# ureA Urease subunit gamma, Pseudomonas putida [Q88J06]

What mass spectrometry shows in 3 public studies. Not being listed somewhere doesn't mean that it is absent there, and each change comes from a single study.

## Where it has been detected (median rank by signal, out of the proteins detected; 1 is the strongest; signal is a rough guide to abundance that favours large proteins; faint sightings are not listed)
- cultured cells | #1200 of 2000 (3 studies, 1100 to 2300)

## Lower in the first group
- CRISPRi PP_0368+PP_0528+PP_0812 vs control strain — Pseudomonas putida KT2440 CRISPRi strains engineered for isoprenol production — 5.9× (n=3)
- CRISPRi PP_0812+PP_0813 vs control strain — Pseudomonas putida KT2440 CRISPRi strains engineered for isoprenol production — 5.8× (n=3)
- 50 uM PQQ vs DMSO, start-phase culture — Pseudomonas putida KT2440 cells — 1.7× (n=4)